Rpl36l3 (60S ribosomal protein L36) in Rattus norvegicus [D3ZZ95]

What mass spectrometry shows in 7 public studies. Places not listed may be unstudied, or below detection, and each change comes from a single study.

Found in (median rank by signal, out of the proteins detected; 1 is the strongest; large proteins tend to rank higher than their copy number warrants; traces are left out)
- heart primordium  no. 200 of 7200 (1 study)
- primitive heart tube  no. 290 of 7100 (1 study)
- testis  no. 230 of 4400 (2 studies, 140 to 330)
- lung  no. 350 of 5100 (1 study)
- kidney  no. 460 of 5100 (3 studies, 260 to 1000)
- skeletal muscle  no. 420 of 3400 (1 study)
- bone marrow mesenchymal stromal cells  no. 1100 of 7300 (1 study)
- liver microtissues  no. 600 of 880 (1 study)
- trigeminal ganglion  no. 1400 of 4800 (1 study)

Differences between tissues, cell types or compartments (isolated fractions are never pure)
- brain vs liver, in Rattus norvegicus: 2.9× lower (n=3)
- kidney vs liver, in Rattus norvegicus: 2.3× lower (n=3)